# Endogenous peptides in human recurrent glioblastoma tumor core surgical aspirate fluid (<10 kDa fraction)

Recurrent glioblastomas, which regrow after initial treatment, were resected with an ultrasonic surgical aspirator (CUSA), and fluid from the tumor core was pooled across patients. Its fraction below 10 kDa was analysed without digestion, so each entry is a precursor protein for naturally occurring peptides and protein fragments.

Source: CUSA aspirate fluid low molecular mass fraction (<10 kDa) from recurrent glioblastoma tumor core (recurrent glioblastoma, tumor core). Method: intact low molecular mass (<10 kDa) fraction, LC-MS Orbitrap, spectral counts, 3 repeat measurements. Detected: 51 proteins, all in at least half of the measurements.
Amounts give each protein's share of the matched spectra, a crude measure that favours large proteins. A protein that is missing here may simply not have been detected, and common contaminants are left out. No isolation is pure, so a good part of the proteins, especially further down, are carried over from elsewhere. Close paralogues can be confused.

| rank | gene name | amount (ppm) | found in | usual location |
| --- | --- | --- | --- | --- |
| 1 | HBB | 310000 | 3/3 |  |
| 2 | GFAP | 110000 | 3/3 | cytoplasm |
| 3 | H1-4 | 85000 | 3/3 | nucleus and chromosome |
| 4 | HBA1 | 48000 | 3/3 |  |
| 5 | VIM | 45000 | 3/3 | cytoplasm and cytoskeleton |
| 6 | FGA | 38000 | 3/3 | secreted |
| 7 | TMSB4X | 31000 | 3/3 | cytoplasm and cytoskeleton |
| 8 | ACTB | 29000 | 3/3 | cytoplasm and cytoskeleton |
| 9 | MBP | 28000 | 3/3 | myelin membrane and nucleus |
| 10 | TUBA1A | 26000 | 3/3 | cytoplasm and cytoskeleton |
| 11 | MARCKS | 18000 | 3/3 | cell membrane and cytoplasm |
| 12 | NRGN | 16000 | 3/3 |  |
| 13 | H1-5 | 15000 | 3/3 | nucleus and chromosome |
| 14 | DPYSL2 | 12000 | 3/3 | cytoplasm and cytosol |
| 15 | GAPDH | 11000 | 3/3 | cytoplasm and cytosol |
| 16 | GYPA | 9200 | 3/3 | cell membrane |
| 17 | HMGN2 | 9100 | 3/3 | nucleus and cytoplasm |
| 18 | EEF1A1 | 8400 | 3/3 | cytoplasm and nucleus |
| 19 | MIF | 8400 | 3/3 | secreted and cytoplasm |
| 20 | ANXA1 | 6800 | 3/3 | nucleus and cytoplasm |
| 21 | MAP4 | 6800 | 3/3 | cytoplasm and cytoskeleton |
| 22 | APOA1 | 6200 | 3/3 | secreted |
| 23 | TTR | 6200 | 3/3 | secreted and cytoplasm |
| 24 | BLVRB | 6100 | 3/3 | cytoplasm |
| 25 | TUBB | 5300 | 3/3 | cytoplasm and cytoskeleton |
| 26 | TMSB10 | 5300 | 3/3 | cytoplasm and cytoskeleton |
| 27 | H1-2 | 5300 | 3/3 | nucleus and chromosome |
| 28 | RPL29 | 4600 | 3/3 | cytoplasm |
| 29 | SYN1 | 4600 | 3/3 | synapse and Golgi |
| 30 | GYPC | 4600 | 3/3 | cell membrane |
| 31 | HMGN3 | 4600 | 3/3 | nucleus |
| 32 | SLC1A3 | 4600 | 3/3 | cell membrane |
| 33 | H1-3 | 4500 | 3/3 | nucleus and chromosome |
| 34 | H2BC26 | 3900 | 3/3 | nucleus and chromosome |
| 35 | PKM | 3800 | 3/3 | cytoplasm and nucleus |
| 36 | AQP4 | 3100 | 3/3 | cell membrane and basolateral cell membrane |
| 37 | RPS17 | 3100 | 3/3 | cytoplasm and nucleus |
| 38 | RPL19 | 3100 | 3/3 | cytoplasm |
| 39 | RPL7A | 3100 | 3/3 | cytoplasm |
| 40 | MAP1B | 3100 | 3/3 | cytoplasm and cytoskeleton |
| 41 | HSPE1 | 3100 | 3/3 | mitochondrion |
| 42 | H1-0 | 3000 | 3/3 | nucleus and chromosome |
| 43 | H4C1 | 3000 | 3/3 | nucleus and chromosome |
| 44 | CD44 | 3000 | 3/3 | cell membrane and cell projection |
| 45 | CD99 | 2300 | 2/3 | membrane |
| 46 | STMN1 | 2300 | 3/3 | cytoplasm and cytoskeleton |
| 47 | HMGA1 | 2300 | 3/3 | nucleus and chromosome |
| 48 | PARK7 | 2300 | 3/3 | cell membrane and cytoplasm |
| 49 | GLUL | 2300 | 3/3 | cytoplasm and cytosol |
| 50 | APOE | 2300 | 2/3 | secreted and extracellular space |
| 51 | ANK1 | 2300 | 2/3 | cytoplasm and cytoskeleton |

After hemoglobin beta, GFAP and histone H1.4 fragments are the most prominent, and other histones and chromatin proteins (linker histone H1.5, core histone H4, HMGN2, HMGA1) are also detected. Blood-derived peptides from hemoglobins and glycophorins are present, as in any surgical aspirate. Values are each precursor's share of the peptide spectra, not amounts, and the three replicates are repeat LC-MS runs of one pool from three patients.